A1m (Alpha-1-macroglobulin) in Rattus norvegicus

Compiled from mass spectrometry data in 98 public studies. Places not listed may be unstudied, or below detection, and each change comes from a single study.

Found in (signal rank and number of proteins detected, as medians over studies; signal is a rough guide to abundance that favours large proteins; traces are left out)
blood serum  no. 6 of 660 (2 studies, 5 to 6)
blood plasma  no. 4 of 230 (3 studies, 2 to 9)
cochlea  no. 22 of 2000 (1 study)
skin  no. 15 of 780 (1 study)
neurointermediate lobe of pituitary  no. 70 of 7400 (2 studies, 65 to 75)
urine  no. 37 of 1900 (1 study)
cerebrospinal fluid  no. 24 of 730 (2 studies, 22 to 27)
lung  no. 88 of 5100 (3 studies, 70 to 97)
thymus  no. 84 of 3800 (1 study)
periodontal ligament  no. 21 of 190 (1 study)
heart left ventricle  no. 91 of 3300 (5 studies, 53 to 420)
blood  no. 68 of 1400 (1 study)
prostate  no. 150 of 3900 (1 study)
visual cortex  no. 120 of 1900 (1 study)
liver microtissues  no. 93 of 880 (1 study)
bronchoalveolar lavage fluid  no. 70 of 470 (1 study)
liver  no. 180 of 3000 (14 studies, middle half 120 to 370)
lateral septum  no. 210 of 3800 (1 study)
heart primordium  no. 300 of 7200 (1 study)
colon  no. 150 of 1800 (1 study)
biotube graft  no. 150 of 1600 (1 study)
heart  no. 190 of 2100 (13 studies, middle half 160 to 230)
heart ventricle  no. 210 of 2100 (1 study)
cardiac fibroblasts  no. 270 of 2800 (1 study)
intestinal fluid  no. 120 of 480 (1 study)
cerebellum molecular layer  no. 390 of 5100 (1 study)
submandibular gland  no. 390 of 4700 (1 study)
primitive heart tube  no. 490 of 7100 (1 study)
right ventricle  no. 200 of 1000 (1 study)
testis  no. 340 of 3000 (4 studies, 250 to 2000)
cerebellar white matter  no. 460 of 4900 (1 study)
spleen  no. 400 of 2600 (1 study)
muscle  no. 320 of 1400 (1 study)
saliva  no. 160 of 360 (1 study)
kidney  no. 550 of 4000 (6 studies, 330 to 1200)
skeletal muscle  no. 460 of 2600 (2 studies, 300 to 610)
trigeminal ganglion  no. 630 of 4800 (1 study)
nucleus accumbens  no. 820 of 5900 (2 studies, 680 to 950)
medial amygdala  no. 720 of 4500 (1 study)
ovary  no. 550 of 2400 (1 study)
brain  no. 640 of 3200 (9 studies, middle half 450 to 960)
medial prefrontal cortex  no. 870 of 4500 (1 study)
spinal cord  no. 1000 of 5500 (4 studies, 650 to 2500)
glomerulus  no. 1100 of 6200 (1 study)
cultured neuronal cells  no. 1200 of 6300 (1 study)
hippocampus  no. 1100 of 4400 (7 studies, 650 to 4200)
plantaris muscle  no. 620 of 1100 (1 study)
frontal cortex  no. 1800 of 5800 (2 studies, 300 to 3400)
primary hepatocytes  no. 1100 of 2200 (1 study)
PC12 cells  no. 1300 of 2900 (2 studies, 1000 to 1700)
kidney tubules  no. 2200 of 5900 (1 study)
INS-1 cells  no. 2100 of 5000 (1 study)
cardiomyocytes  no. 2400 of 4200 (2 studies, 1100 to 3600)
INS-1 832/13 cells  no. 2100 of 3200 (1 study)
bone marrow mesenchymal stromal cells  no. 4300 of 7300 (1 study)

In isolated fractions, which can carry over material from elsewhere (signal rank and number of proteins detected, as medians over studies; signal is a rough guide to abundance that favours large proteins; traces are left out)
blood plasma, depleted of abundant proteins  no. 10 of 270 (3 studies, 3 to 27)
cultured neuronal cells, culture medium  no. 64 of 2900 (1 study)
urine, extracellular vesicles  no. 26 of 410 (1 study)
liver, microsomes  no. 220 of 5400 (1 study)
right ventricle, mitochondria  no. 180 of 2500 (1 study)
primary hepatocytes, culture medium  no. 130 of 720 (1 study)
juxtamedullary renal cortex, depleted of abundant proteins  no. 290 of 1500 (1 study)
outer renal cortex, depleted of abundant proteins  no. 290 of 1500 (1 study)
PC12 cells, culture medium  no. 470 of 1900 (1 study)
hippocampus, synaptosomes  no. 530 of 2100 (1 study)
frontal cortex, synaptosomes  no. 1400 of 6700 (1 study)

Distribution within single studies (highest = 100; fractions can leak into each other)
heart 100, lung 73, liver 35, skeletal muscle 26, down to brain 7
lung 100, kidney 18, skeletal muscle 16, testis 4
liver 100, kidney 62, testis 44, brain 40

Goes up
right cerebral cortex of adult rats | MCAO with 1 day reperfusion vs sham | 3.6× (n=4)
colonic epithelial cells isolated from male Wistar Munich rats | bile acid diet (1% w/w, 10 days) vs control diet | 1.4× (n=5)
left ventricular myocardium of adult male Sprague-Dawley rats | 4 h after 13.5 min ischemia-reperfusion vs early time point, without preconditioning | 2.3× (n=8)
liver of adult female Wistar rats | pregnancy (day 18 of gestation) vs non-pregnant | 2× (n=7)
lung tissue of rats | 3 h after oleic acid vs before treatment | 5.2× (n=3)
lung tissue of rats | 6 h after oleic acid vs before treatment | 3.9× (n=3)
lung tissue of rats | 24 h after oleic acid vs before treatment | 2.3× (n=3)
rat PC12 cells (total cell lysate) | ATG5 knockout vs wild type | 2.6× (n=3)
spinal cord of adult Sprague-Dawley rats | cryoapplication spinal cord injury site vs intact (15 h) | 3.7× (n=2)

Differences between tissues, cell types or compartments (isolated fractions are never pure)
Rattus norvegicus | brain vs liver | 2.9× lower (n=3)
Rattus norvegicus | cardiac fibroblasts vs cardiomyocytes | 5.4× higher (n=3)
Rattus norvegicus | kidney vs lung | 3× lower (n=8, technical repeats)
Rattus norvegicus | tubules vs glomeruli, after ex vivo perifusion | 2.5× lower (n=3)
Rattus norvegicus | liver vs brain | 4.5× higher (n=8, technical repeats)
Rattus norvegicus | lung vs kidney | 5.1× higher (n=4)
Rattus norvegicus | skeletal muscle vs liver, both fresh frozen | 5.8× lower (n=4)
Rattus norvegicus | skeletal muscle vs heart | 3.2× lower (n=8, technical repeats)
Rattus norvegicus | testis vs liver, both fresh frozen | 4.1× lower (n=4)
Rattus norvegicus | testis vs kidney | 4.8× lower (n=4)